# RHPN2P1 (Putative rhophilin-2-like protein RHPN2P1) in Homo sapiens [A8MT19]

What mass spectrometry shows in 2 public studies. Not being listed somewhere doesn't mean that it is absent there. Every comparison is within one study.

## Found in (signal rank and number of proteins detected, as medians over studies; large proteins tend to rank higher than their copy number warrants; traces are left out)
Mast97 cells	no. 3400 of 8700 (1 study)
KCNR cells	no. 3700 of 8700 (1 study)
MAST109 cells	no. 4200 of 8700 (1 study)

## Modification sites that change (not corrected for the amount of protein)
S551 phosphorylation (A8MT19): LB-100 (4 µM, 12 h) vs untreated, in human SW-480 colorectal adenocarcinoma cells: 1.7x higher (n=4)